# FKBP12-associated protein 1 (FAP1) in Saccharomyces cerevisiae [P53971]

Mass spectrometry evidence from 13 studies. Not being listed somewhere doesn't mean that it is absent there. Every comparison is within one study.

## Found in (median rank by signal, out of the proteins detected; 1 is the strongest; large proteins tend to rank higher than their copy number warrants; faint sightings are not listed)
* cultured cells | no. 2300 of 3900 (11 studies, middle half 1700 to 2500)

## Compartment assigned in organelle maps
* cytosol | yeast cells

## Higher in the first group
* 2 h recovery vs YPE growth, wild type — Saccharomyces cerevisiae cells — 2-fold (n=3)